Proteins secreted by Leishmania braziliensis promastigotes into serum-free culture medium

Leishmania braziliensis, a cause of cutaneous and mucocutaneous leishmaniasis in the Americas, was grown as promastigotes, the insect-stage form, in a chemically defined medium free of serum and proteins. After six days the parasites were removed by centrifugation and filtration, and the conditioned medium was concentrated and dialysed to recover the naturally excreted and secreted proteins. These proteins were separated on a gel, cut into bands and identified by LC-MS/MS.

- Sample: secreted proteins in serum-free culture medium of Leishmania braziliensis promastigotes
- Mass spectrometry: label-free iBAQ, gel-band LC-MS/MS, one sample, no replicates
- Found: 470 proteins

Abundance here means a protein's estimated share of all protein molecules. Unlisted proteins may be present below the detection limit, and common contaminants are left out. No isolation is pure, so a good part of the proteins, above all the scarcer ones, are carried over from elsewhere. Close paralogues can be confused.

gene or accession	description	amount (ppm)
LBRM_04_0240	Surface antigen-like protein	170000
A4H3V1	Putative beta-fructofuranosidase	120000
A4HQG6	Putative histidine secretory acid phosphatase	57000
P21148	Tubulin beta chain	52000
A4H727	Tubulin alpha chain	40000
A4HKT8	Nucleoside diphosphate kinase	31000
A4H7P0	Putative calpain-like cysteine peptidase	28000
Q9GP00	Nucleoside diphosphate kinase	28000
Q4Q7Y4	Putative heat-shock protein hsp70	23000
A4H3T9	Surface antigen-like protein	20000
A4HPQ9	Adenosylhomocysteinase	20000
LBRM_34_0810	Putative aspartate aminotransferase	17000
LBRM_11_0410	Putative aminopeptidase	16000
E9ARD0	Elongation factor 1-alpha	13000
A4H638	GP63, leishmanolysin	13000
A4HIL9	Paraflagellar rod component	10000
A4HCN4	Putative endoribonuclease L-PSP (Pb5)	10000
A4HE26	Peptidyl-prolyl cis-trans isomerase	9900
A4H7T6	ENOL protein	9500
V5RIA5	Calmodulin-like protein	8100
LbrM01_V2.0740	Probable eukaryotic initiation factor 4A	7900
A0A1E1INT5	Actin	7500
E9BPW4	Heat shock protein 83-1	7300
LMXM_23_1580	Nucleoside 2-deoxyribosyltransferase	7300
UB-EP52	Ubiquitin-ribosomal protein eL40 fusion protein	7200
A4H879	Tryparedoxin peroxidase	7200
A4HW62	Enolase	6400
E9AIM4	Contig, possible fusion of chromosomes 20 and 34	6300
A4HLC9	Tubulin beta chain	6100
A4HLA1	Paraflagellar rod component	6000
A4HMZ0	Putative cystathione gamma lyase	5700
A4H399	Histone H4	5600
A0A088RNK9	Tryparedoxin peroxidase 2	5000
A4ICW8	Elongation factor 2	4400
A4HGY1	Putative heat-shock protein hsp70	4400
A0A088S198	Heat shock protein 83	3900
A4HKH0	Superoxide dismutase	3900
A4HJ18	TDR1 protein	3900
A4H6Z3	Putative NADH:flavin oxidoreductase/NADH oxidase	3700
A4HDR8	Transketolase	3700
E9B099	Putative heat-shock protein hsp70	3200
A4H5S5	Elongation factor-1 gamma	3200
Q4QFI3	Histone H4	3200
A0A088RLI0	Histone H2B	3000
A4HQL6	Protein disulfide-isomerase	3000
LBRM_24_1840	Inhibitor of cysteine peptidase	2900
SMP-1	Putative small myristoylated protein-1	2800
A4HE56	Aldehyde dehydrogenase, mitochondrial	2700
A4HLW4	Putative carboxypeptidase	2600
A4HFU7	BAR domain-containing protein	2500
A4H4D9	Putative dipeptidyl-peptidase III	2400
A4H480	Trypanothione reductase	2400
A7LIU4	Pyruvate kinase	2400
LbrM18_V2.0760	Probable citrate synthase, mitochondrial	2300
B0FGM9	Malate dehydrogenase	2300
A4H8V4	Elongation factor 1-alpha	2300
Q2HZY7	Elongation factor 2	2200
A0A1E1IS92	Proliferative cell nuclear antigen (PCNA),putative	2200
A4I1P9	Putative 2,4-dihydroxyhept-2-ene-1,7-dioic acid aldolase	2100
A4HCV5	Uncharacterized protein	2100
A4HKX6	Dihydrolipoyl dehydrogenase	2100
A4H3X8	Putative spermidine synthase 1	2100
LBRM_34_2300	Putative aminopeptidase P	2000
A4H7V6	INO1 protein	1700
A4HHL6	Rab GDP dissociation inhibitor	1600
A0A1E1ISN0	Putative cystathionine beta-synthase	1500
LPMP_340010	Pyruvate kinase	1500
A4HH52	Cofilin-like protein	1300
LBRM_18_1610	Nonspecific nucleoside hydrolasewith=GeneDB:LmjF18.1580	1300
A4HI30	Putative 4-methyl-5(Beta-hydroxyethyl)-thiazole monophosphate synthesis protein	1300
A4HCH8	FPPS protein	1300
LinJ18.0690	Probable citrate synthase, mitochondrial	1200
A4HCU5	Putative 3-ketoacyl-CoA thiolase	1200
A4HIN0	Glyceraldehyde-3-phosphate dehydrogenase	1200
CYPA	Peptidyl-prolyl cis-trans isomerase	1200
LbrM_04_1260	Surface antigen-like protein	1100
E9BCS9	Transaldolase	1100
Q4Q6Z5	Glyceraldehyde-3-phosphate dehydrogenase	1100
A4HYI1	Peptidylprolyl isomerase	1100
A4HCM4	GDPMP protein	1100
A4HFS1	Snf7-like protein	1100
A4HNB5	CS domain-containing protein	1100
A4H677	Peptidylprolyl isomerase	1000
A4H9P0	Putative heat shock protein	1000
A4HCQ1	Putative NADP-dependent alcohol dehydrogenase	1000
A0A1E1IYQ9	Thimet oligopeptidase,putative,metallo-peptidase, Clan MA(E), Family M3	970
A4H643	Glycerol-3-phosphate dehydrogenase	970
Q4QHC9	Putative nuclear transport factor 2	960
A0A088RR55	Tubulin polymerization-promoting protein, putative	950
A4HC04	Putative RNA helicase	940
A4HAX5	Contig, possible fusion of chromosomes 20 and 34	930
LBRM_16_1370	Putative cytochrome c	910
E9BU45	14-3-3 protein-like protein	880
A4HHP9	VPS4 protein	880
A0A1E1J2K0	Putative unspecified product	880
A4HUD9	Mitochondrial isocitrate dehydrogenase	870
HSP70.1	Heat shock 70-related protein 1, mitochondrial	870
E9AXJ7	ATP synthase subunit beta	860
A4HCQ7	Aldose 1-epimerase-like protein	840
P36982	Protein phosphatase 2C	820
A0A1E1IRU1	Uncharacterized protein	810
A4I2Y7	Glycosomal phosphoenolpyruvate carboxykinase, putative	810
A4H8J8	Transaldolase	800
A4H8H9	Putative aspartate carbamoyltransferase	780
A4HCI3	I/6 autoantigen-like protein	780
A4HI66	Importin subunit alpha	770
E9ADF9	Putative glycosomal phosphoenolpyruvate carboxykinase	770
A4HHM4	Putative aminopeptidase	770
E9ALV8	Putative tryparedoxin	760
A4H599	Superoxide dismutase	740
A4ID08	Eukaryotic translation initiation factor 3 subunit I	740
LMJF_24_0850	Triosephosphate isomerase	740
H9D0Z4	Aspartate carbamoyltransferase	730
META2	META2 protein	730
A4HFL6	Putative isovaleryl-coA dehydrogenase	720
A4I9I3	Malate dehydrogenase	720
LMXM_05_0830	S-methyl-5-thioadenosine phosphorylase	710
A4HQH7	Similarity to endo-1-like protein	700
A4H675	Histone H3	670
A4H7K5	Nuclear migration protein nudC	670
A4HQJ7	Putative prolyl oligopeptidase	660
A4H4C5	S-methyl-5-thioadenosine phosphorylase	640
PYK	Pyruvate kinase	640
A4HSL8	Dipeptidyl-peptidase III, putative	640
LMJF_16_1310	Cytochrome c	630
Q4Q8H1	40S ribosomal protein S14	630
A4HFQ8	Putative arginyl-tRNA synthetase	630
A0A1E1J328	Putative GP63-like protein, leishmanolysin-like protein,metallo-peptidase, Clan MA(M), Family M8	630
E9BUB1	Glycyl tRNA synthetase, putative	630
A4HH33	STI1 domain-containing protein	620
LMXM_25_0720	Eukaryotic translation initiation factor 5A	620
A4HC34	Proteasome subunit alpha type	610
A4HNL2	Stress-inducible protein STI1 homolog	600
E9AIG9	Triosephosphate isomerase	590
LMJF_35_2350	Putative aminopeptidase P	590
A4HCZ3	T-complex protein 1 subunit gamma	590
E9BTV8	Tyrosine aminotransferase	580
A0A1E1INK1	C-type lectin domain-containing protein	570
A4H7H4	IG-NH protein	570
E9BJW8	Eukaryotic translation initiation factor 3 subunit E	570
K7QFW2	Mannose phosphate isomerase	560
E9AWS6	Triosephosphate isomerase	560
LPG3	Endoplasmin homolog	560
LMXM_36_0180	Elongation factor 2	560
A4I8S7	Uncharacterized protein	550
A4HD42	Nucleoside 2-deoxyribosyltransferase	550
E9AHK3	S-adenosylmethionine synthase	540
A0A1E1IQW8	Proteasome alpha 7 subunit, putative	540
MPK11	MPK11 protein	540
A4H3W5	Adenylosuccinate lyase	540
E9AHZ7	2,3-bisphosphoglycerate-independent phosphoglycerate mutase	530
LMJF_03_0200	Putative delta-1-pyrroline-5-carboxylate dehydrogenase	530
LBRM_26_2200	Putative nitrilase	530
A4H3E5	Uncharacterized protein	530
A4HMU1	Galactokinase-like protein	520
A4HMA7	Putative proteasome activator protein pa26	510
A4HDD4	Malic enzyme	510
Q4Q8H2	Uncharacterized protein	510
TPR	Trypanothione reductase	510
A4HB57	Contig, possible fusion of chromosomes 20 and 34	490
LBRM_19_0470	Putative aminopeptidase	480
A4HH83	Putative heat shock protein 90	480
A4HLM2	Putative peptidase M20/M25/M40	480
E9AWR7	Malic enzyme	480
A4HZI9	Proteasome subunit alpha type	480
A4HG20	Putative heat shock protein DNAJ	480
TAT	TAT protein	470
A4I2T4	Arginyl-tRNA synthetase, putative	460
CGC21_17635	GDP-mannose pyrophosphorylase	460
A4IAT7	ATP-dependent DEAD-box RNA helicase, putative	450
A4I082	Aldose 1-epimerase-like protein	450
A0A088SG35	Peptidase m20/m25/m40 family-like protein	450
A4IDH5	Chaperonin HSP60, mitochondrial	450
A4HF40	Uncharacterized protein	440
A4HHC6	TXN2 protein	440
E9AGQ5	Putative heat shock protein	430
Q4QC87	T-complex protein 1 subunit delta	420
ald	Fructose-bisphosphate aldolase	420
A0A1E1ISQ1	ACB domain-containing protein	420
A0A1E1J180	Aspartyl aminopeptidase,putative,metallo-peptidase, Clan MH, Family M20	420
E9AGR8	p45	420
A4HM36	Pyruvate kinase	410
A4I3X4	Vacuolar ATP synthase subunit b, putative	410
A4HP21	Putative universal minicircle sequence binding protein	410
6PGD	6-phosphogluconate dehydrogenase, decarboxylating	390
Q0GU43	Trypanothione reductase	380
KMP-11C	Kinetoplastid membrane protein 11C	370
Q18L52	Phosphogluconate dehydrogenase	370
A4HIG5	Uncharacterized protein	370
A4HET8	Putative asparagine synthetase a	370
E9B3B0	Putative chaperonin alpha subunit	360
A4IA34	DNA/RNA-binding protein Alba-like domain-containing protein	360
Q4Q6V8	MORN repeat-containing protein 1	350
A0A1E1IST2	Metal-dependent protein hydrolase	350
A0A1E1IRP4	DNA/RNA-binding protein Alba-like domain-containing protein	330
E9AIS6	Putative glutaredoxin-like protein	330
A4H3J2	Putative delta-1-pyrroline-5-carboxylate dehydrogenase	330
LBRM_21_0310	Phosphotransferase	330
A0A1E1J775	Putative fructose-1,6-bisphosphate aldolase	330
Q9NED4	Putative ubiquitin-conjugating enzyme e2	330
A4H7X4	Lysine decarboxylase-like protein	320
A4HIW5	Putative 5-methyltetrahydropteroyltriglutamate-homocystein e S-methyltransferase	320
A4I7K4	ATP-dependent RNA helicase, putative	320
E9AE96	Nucleosome assembly protein	320
A4H716	Putative carboxypeptidase	320
A4HA16	Uncharacterized protein	310
LBRM_18_1310	Putative prolyl-tRNA synthetase	310
A4H6L4	START domain-containing protein	310
LINJ_20_0980	Acireductone dioxygenase	310
LMJF_16_0540	Putative aspartate carbamoyltransferase	310
Q4Q140	Putative 40S ribosomal protein S27-1	300
A4HJJ7	PGFS protein	300
A4I6Z4	Prostaglandin f2-alpha synthase	300
A4ICB5	Prolyl oligopeptidase, putative	300
A4HHY5	Putative phosphatase 2C	300
A4HPQ1	Putative glycyl tRNA synthetase	300
LMJF_36_1600	Proteasome subunit alpha type	290
Q4QGU1	Proteasome subunit beta type	290
LBRM_31_1320	GOLD domain-containing protein	290
A4H6F2	Putative 14-3-3 protein	290
LMJF_27_0190	Proteasome endopeptidase complex	290
A4HAG4	Contig, possible fusion of chromosomes 20 and 34	280
E9BH82	3-hydroxy-3-methylglutaryl-CoA synthase, putative	280
A4HFB4	6-phosphogluconolactonase	280
Q9NHE1	Casein kinase 1 isoform 2	280
E9AHJ2	Putative paraflagellar rod protein 1D	270
A0A1E1J905	Putative EIF3-interacting protein-like protein	270
A4IDG8	Phosphomannomutase	270
A4HKX2	Putative chaperonin alpha subunit	270
E9B6R4	T-complex protein 1, eta subunit, putative	270
LMXM_08_29_0510	Cofilin-like protein	270
A4HCR9	Acetyl-coenzyme A synthetase	270
A4HLU3	Putative udp-glc 4-epimerase	270
A4ID83	Succinate-CoA ligase subunit beta	260
A4I565	Putative phosphatase 2C	260
A4HLC5	Proteasome subunit alpha type	260
Q6S4V7	Dihydrolipoyl dehydrogenase	250
A4H5Q8	OPB protein	250
A0A088RTT4	Glycosomal phosphoenolpyruvate carboxykinase, putative	250
A4HE10	PPM-type phosphatase domain-containing protein	250
Q4Q2E3	Nucleolar protein family a member-like protein	250
E9AST7	Proteasome subunit beta type	250
A4HI52	Putative p22 protein	250
A4HH85	Putative U-box domain protein	240
A4HH58	Putative thymine-7-hydroxylase	240
LMXM_34_3840	Proteasome subunit beta type	240
E9AII3	Contig, possible fusion of chromosomes 20 and 34	240
Q4QHR7	Putative eukaryotic translation initiation factor 2 subunit	240
Q4QJF1	ATPase alpha subunit	230
A4H746	40S ribosomal protein S12	230
A4HHD6	Uncharacterized protein	230
A4HFY0	Putative branched-chain amino acid aminotransferase	230
LBRM_18_0570	Aconitate hydratase	230
A0A088RST1	Protein sorting protein, putative	230
A4HBY0	Putative adenylate kinase	230
AGO1	Protein argonaute 1	220
Q4QF32	Putative ribosomal protein S6	220
A4HGI6	Haloacid dehalogenase-like hydrolase-like protein	220
A2CIM6	Glucose-6-phosphate 1-dehydrogenase	220
A4HP20	Proteasome subunit alpha type	210
A4H8U7	Uncharacterized protein	210
Q9U4E3	ADP-ribosylation factor-like 3A	210
A4HH90	Cysteine peptidase C (CPC)	210
A4I993	Carboxypeptidase, putative	210
A4HIH8	Putative heat shock 70-related protein 1,mitochondrial	200
A4I1K7	JAB1/MPN/MOV34 metalloenzyme domain-containing protein	200
A4ICW2	Eukaryotic translation initiation factor 3 subunit L	200
A4HEB6	Putative succinyl-CoA synthetase alpha subunit	200
A4H4I0	Putative 20S proteasome beta 6 subunit	190
E9AGU0	Phosphoglycerate kinase	190
LBRM_30_3550	S-adenosylmethionine synthase	190
A4HD71	Ankyrin/TPR repeat protein	190
Q4QFK7	Putative ubiquitin/ribosomal protein S27a	190
A4HIP3	RNA-binding protein 42 (RNA-binding motif protein 42)	190
A4HPG1	Succinate-CoA ligase subunit beta	190
E9AI53	Dihydroorotate dehydrogenase	190
A4I0C0	3-ketoacyl-CoA thiolase-like protein	190
E9AK98	Putative RNA-binding protein	180
LmjF11.0700	ATPase ASNA1 homolog	180
A4HQI8	2,3-bisphosphoglycerate-independent phosphoglycerate mutase	180
LgM4147LRVhigh.30.01650.00020	Kinesin, putative	180
E9BLJ6	p22 protein, putative	180
A4HHQ5	Putative serine/threonine-protein kinase	180
Q6IMM3	ADP-ribosylation factor 1	180
Q4QFZ6	Ubiquitin-conjugating enzyme-like protein	180
A4HP84	Putative ER--golgi transport protein erv25	170
A4HPA0	Glucokinase	170
A4HBH9	Phosphoglycerate kinase	170
Q9N9V5	Putative 40S ribosomal protein S33	170
A4H7F8	Pyrroline-5-carboxylate reductase	170
Q4Q9V1	GTP-binding nuclear protein	170
A0A088RKD8	Surface antigen protein, putative	170
A4HFK0	Putative small GTP-binding protein Rab1	170
Q3C165	Glucose-6-phosphate isomerase	170
E9BF15	Hemoglobin receptor	170
A4HKG0	Putative coatomer epsilon subunit	160
Q711P7	Putative trypanothione synthetase	160
Q4QBH2	Peroxidoxin	160
A4HXQ3	Protein kinase, putative	150
A7UFH4	Glucose-6-phosphate 1-dehydrogenase	150
A4I0C2	Acetyl-coenzyme A synthetase	140
A4H7P6	Putative immunodominant antigen	140
Q27679	Adenine phosphoribosyltransferase	140
A4HPF0	Phytochelatin synthase	140
E9BDN2	Aconitate hydratase	140
E9AJB3	Thioredoxin	140
A4HJ14	Putative calpain-like cysteine peptidase	130
A0A088SBN5	BRO1 domain-containing protein	130
C9EF60	Oligopeptidase B	130
A4HNA9	Uncharacterized protein	130
Q9GNC1	Probable ubiquitin-conjugating enzyme e2-17 kDa	130
A4HIU2	Putative mago nashi-like protein	130
A4H6K0	MIT domain-containing protein	130
LBRM_35_3820	Cysteine synthase	130
A0A1E1IVT4	La RNA binding protein, putative	130
Q4Q1Y2	Putative 40S ribosomal protein S18	130
A4H9V4	ABC transporter	120
A4H4H1	Uncharacterized protein	120
A4HHM9	Ubiquitinyl hydrolase 1	120
A0A088RLQ3	C2 domain-containing protein	120
A4H7C7	Programmed cell death 6 protein-like protein	120
RPS25	Small ribosomal subunit protein eS25	120
LMJF_27_1310	Putative arginyl-tRNA synthetase	120
A4HI73	Putative small nuclear ribonucleoprotein polypeptide e	110
LbrM15_V2.0550	Ecotin-like protein 3	110
A4I426	Glutamate dehydrogenase	110
A4HPA8	Putative dipeptidyl-peptidase 8-like serine peptidase	110
LMXM_13_0090	Putative carboxypeptidase (Metallo-peptidase, clan ma(E), family 32)	110
LBRM_20_5510	Contig, possible fusion of chromosomes 20 and 34	110
A4HHE2	Putative carnitine/choline acetyltransferase	110
A4HFW1	Putative trypanothione synthetase	110
A4HNP0	Putative proteasome beta 2 subunit	110
Q4Q8E6	Glucose-regulated protein 78	110
A4HFQ7	ATP-dependent RNA helicase	110
Q4Q349	P25-alpha	110
Q4Q7Y7	Activated protein kinase c receptor	110
Q4Q116	Hs1vu complex proteolytic subunit-like	110
E9BF75	Methionyl-tRNA synthetase, putative	100
A4H796	Putative leucyl-tRNA synthetase	100
A4HSK5	S-methyl-5-thioadenosine phosphorylase	100
A4HIP7	Putative valyl-tRNA synthetase	99
A4HB65	Contig, possible fusion of chromosomes 20 and 34	97
E9AYV7	Protein kinase domain-containing protein	96
LMJF_28_2910	Glutamate dehydrogenase	96
A4HWS2	Protein tyrosine phosphatase-like protein	96
A4I253	Heat shock protein 70-related protein	94
A4HQ26	Uncharacterized protein	93
A4H9C0	Putative serine/threonine protein phosphatase type 5	92
A4HP63	Phosphomannomutase	91
A4I996	Aminopeptidase, putative	89
A4I7P2	RNA binding protein, putative	89
E9ALJ3	Enoyl-CoA hydratase/isomerase-like protein	88
Q4QFG7	protein-serine/threonine phosphatase	86
A4H654	Membrane-associated protein	84
LMJF_36_2420	Serine peptidase, Clan SC, Family S9B	83
Q4Q9B2	Glutathione peroxidase	83
A4HMP2	Putative RNA-binding protein	83
A4HIB4	Putative small GTP-binding protein Rab28	82
E9AHQ2	Succinyl-CoA:3-ketoacid-coenzyme A transferase	81
A4HYS3	Vesicle-fusing ATPase, putative	81
Q4Q063	Putative T-complex protein 1, theta subunit	80
E9ADL4	Proteasome regulatory non-ATPase subunit, putative	80
A0A1E1IU08	Gamma-soluble NSF attachment protein	79
A4H8H3	Amastin-like surface protein-like protein	78
A4HGG7	Putative glucose-regulated protein 78	78
A0A1E1IYM5	Heat-shock protein hsp70, putative	76
A0A1E1J931	Uncharacterized protein	73
A4HU23	Uncharacterized protein	72
Q4Q956	Prefoldin subunit 3	72
E9B7W6	Elongation initiation factor 2 alpha subunit, putative	71
E9AMS8	Oligopeptidase B	71
LmjF36.5010	Small ribosomal subunit protein uS2	70
Q4Q281	Putative 1,2-Dihydroxy-3-keto-5-methylthiopentene dioxygenase	70
Q4QCY4	CTP synthase	69
LMXM_22_0730	Uncharacterized protein	68
A4I633	Uncharacterized protein	67
LMJF_11_1160	Sec16 Sec23-binding domain-containing protein	64
LMJF_35_3080	Putative glycerol kinase, glycosomal	64
A4HCJ3	Alanine--tRNA ligase	64
Q4Q449	Putative mitogen activated protein kinase	63
LinJ13.1120	Adenylosuccinate synthetase	63
A4HMX3	Putative ubiquitin-activating enzyme e1	63
A4I574	Aspartyl-tRNA synthetase, putative	61
Q4Q271	Stress-inducible protein STI1 homolog	60
Q4QC07	Putative centromere/microtubule binding protein cbf5	59
A4I2S6	T-complex protein 1, beta subunit, putative	58
Q95VS9	Centrin	56
A4HKK5	TOG domain-containing protein	56
LMXM_24_0140	Ankyrin/TPR repeat protein	56
A4HIS7	Putative CAS/CSE/importin domain protein	55
Q4Q557	CSN8/PSMD8/EIF3K domain-containing protein	55
A4HFX2	Putative small nuclear ribonucleoprotein protein	55
Q8I8E1	Protein disulfide-isomerase	53
E9BM03	RNA-binding protein, putative	52
RPL30	Large ribosomal subunit protein eL30	52
A4HW35	Putative immunodominant antigen	52
LMXM_26_1570	Putative thimet oligopeptidase (Metallo-peptidase, clan ma(E), family m3)	51
Q4QEP9	Putative delta-coat protein	51
Q4QHC3	Putative small GTP-binding protein Rab11	50
A4I7T7	Proteasome regulatory non-ATP-ase subunit, putative	50
A4HBY8	Uncharacterized protein	49
Q4QAU4	Putative aspartate aminotransferase	49
A4I7Q0	PTBP1-like RNA recognition motif 2 domain-containing protein	48
A4HJV3	SCG5 protein	48
A4HC90	Tyrosine-protein kinase ephrin type A/B receptor-like domain-containing protein	47
Q4Q5T1	Uncharacterized protein	47
A4HWM6	Nucleolar RNA binding protein, putative	46
Q4Q3L7	Small nuclear ribonucleoprotein SmD2	45
Q4QAA9	Putative 60S ribosomal protein L12	44
A4HCT1	Putative ubiquitin-activating enzyme e1	44
A4I1L9	Pyruvate dehydrogenase E1 beta subunit, putative	43
A4HD88	Putative fumarate hydratase	43
Q4QJK0	Putative small GTP-binding protein	42
A4HKK8	CSN8/PSMD8/EIF3K domain-containing protein	41
Q4Q4W8	Serine/threonine-protein phosphatase	41
Q4JHN0	Stress-induced protein 1	39
Q4Q893	Putative proteasome regulatory non-ATP-ase subunit 2	39
E9B532	Tr-type G domain-containing protein	39
E9B5Q7	Mitochondrial import inner membrane translocase subunit TIM50	39
E9B7M1	D-3-phosphoglycerate dehydrogenase-like protein	39
A4HQ78	Putative isoleucyl-tRNA synthetase	37
Q4Q5N9	Putative prostaglandin f synthase	36
A4HYC9	Proteasome regulatory non-ATP-ase subunit, putative	36
E9BUU4	Isoleucyl-tRNA synthetase, putative	36
Q4Q867	Uncharacterized protein	35
Q53HX3	Acetyltransferase-like protein	35
E9BBF1	C3H1-type domain-containing protein	35
E9AHS8	Serine/threonine-protein phosphatase	31
A4HAG0	Uncharacterized protein	31
A4HKU6	Uncharacterized protein	31
A4I4I8	Putative carnitine/choline acetyltransferase	30
A4HK82	Putative chaperonin containing t-complex protein	29
LMXM_30_0010	Putative 5-methyltetrahydropteroyltriglutamate--homocyst ei nemethyltransferase	27
Q4QBU9	tRNA-binding domain-containing protein	26
A4H9H6	Phosphatase 2A Regulatory Subunit A helical domain-containing protein	26
Q4Q091	Spindle assembly abnormal protein 6 N-terminal domain-containing protein	26
A4HQM0	Putative eukaryotic translation initiation factor 3 subunit 8	23
O97220	Tetratricopeptide repeat domain protein	23
E9BPJ0	Heat shock protein, putative	23
Q4QAT9	Ubiquitin carboxyl-terminal hydrolase	22
LBRM_34_0640	Beta-fructofuranosidase-like protein	21
A4HAW8	Contig, possible fusion of chromosomes 20 and 34	21
A4HKQ5	CD protein	20
A4H515	Uncharacterized protein	20
Q9GPZ4	Glycylpeptide N-tetradecanoyltransferase	20
Q4QFY8	Chaperonin TCP20	19
A0A1E1IVG3	Putative calpain-like cysteine peptidase	18
Q4Q2Y8	Ubiquitin-like protein	16
E9AEW4	Putative threonyl-tRNA synthetase	16
E9AXW8	Serine/threonine-protein kinase, putative	15
A4HF39	Putative mitotubule-associated protein Gb4	14
A4HI44	Putative adenosine kinase	14
A4H4M8	Damage-control phosphatase ARMT1-like metal-binding domain-containing protein	13
E9ARJ5	Peroxisomal enoyl-coa hydratase, putative	12
Q4QIC8	Uncharacterized protein	12
Q4Q2T4	RuvB-like helicase	12
A4I594	Uncharacterized protein	11
A4IBM7	Uncharacterized protein	11
A4IAH7	Ubiquitin hydrolase, putative	11
LMJF_35_0640	Beta-fructofuranosidase-like protein	11
E9B8S4	Damage-control phosphatase ARMT1-like metal-binding domain-containing protein	9.4
E9ALI5	Putative kinesin	9.1
A4HAU6	Contig, possible fusion of chromosomes 20 and 34	8.6
A4HBS9	Temperature dependent protein affecting M2 dsRNA replication	7.7
A4H6U0	Putative cysteinyl-tRNA synthetase	7
E9BE28	Intraflagellar transport protein component, putative	5.8
Q4QFI9	C2 domain-containing protein	5.4
A4HFH6	Putative calpain-like cysteine peptidase	5.3
A4H3J9	FYVE-type domain-containing protein	4.8
E9BTM9	Clathrin heavy chain	2.5

Surface antigen-like proteins, a putative beta-fructofuranosidase and a histidine secretory acid phosphatase rank highest. The surface protease GP63, typical of the Leishmania secretome, is also present at a lower level. Tubulins, heat-shock proteins, histones and glycolytic enzymes are also prominent; such cytosolic proteins can leave the parasite in vesicles or from lysed cells. Peptides were matched against entries from several Leishmania species, so some names come from orthologues in related species.